Os10g0377400 Os10g0377400 protein, Oryza sativa

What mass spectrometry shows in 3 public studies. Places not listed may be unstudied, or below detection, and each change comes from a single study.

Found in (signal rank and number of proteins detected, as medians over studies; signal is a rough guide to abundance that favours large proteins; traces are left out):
seedling [#1200 of 4200 (1 study)]
leaf [#3000 of 7700 (2 studies, 1900 to 4100)]
seed [#3300 of 6000 (1 study)]

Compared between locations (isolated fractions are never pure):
seed vs leaf [Oryza sativa]: 2.3x lower (n=3)